# graR – Response regulator protein GraR in Staphylococcus aureus

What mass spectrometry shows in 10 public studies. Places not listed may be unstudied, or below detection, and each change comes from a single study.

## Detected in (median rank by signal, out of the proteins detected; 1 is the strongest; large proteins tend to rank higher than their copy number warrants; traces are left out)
cultured cells — #800 of 1600 (9 studies, middle half 600 to 1000)

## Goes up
A549 cell infection environment vs TSB medium — ciprofloxacin-resistant Staphylococcus aureus (strain NCTC 8325 background) — 1.6× (n=3)
16 h vs 3 h of growth — cells of Staphylococcus aureus USA300 LAC grown in TSB — 1.6× (n=4)
growth on bovine serum vs growth on BHI — Staphylococcus aureus JE2 (MRSA) cultures grown on agar — 2× (n=5)
growth in milk vs growth on BHI — Staphylococcus aureus JE2 (MRSA) cultures grown on agar — 2× (n=5)

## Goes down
6 µM L15 (5 h) vs DMSO — Staphylococcus aureus USA300 Lac (JE2) cells — 1.8× (n=4)